**PA1833 (Probable oxidoreductase) in Pseudomonas aeruginosa**

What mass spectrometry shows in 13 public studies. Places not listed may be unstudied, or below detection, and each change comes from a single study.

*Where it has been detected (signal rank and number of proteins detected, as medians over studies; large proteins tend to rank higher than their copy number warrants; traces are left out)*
- cultured cells; rank 310 of 2800 (10 studies, middle half 240 to 530)
- cultured cells (Pseudomonas aeruginosa with Pseudomonas phage phiKZ); rank 570 of 3000 (2 studies, 540 to 600)
- cultured cells (Pseudomonas aeruginosa with Pseudomonas phage WCHPA-P1); rank 730 of 3400 (1 study)
- intracellular in epithelial cells (Pseudomonas aeruginosa with Homo sapiens); rank 1600 of 4200 (1 study)

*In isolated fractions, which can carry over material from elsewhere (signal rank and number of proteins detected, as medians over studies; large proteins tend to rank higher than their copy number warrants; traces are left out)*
- cultured cells, soluble fraction; rank 390 of 2200 (1 study)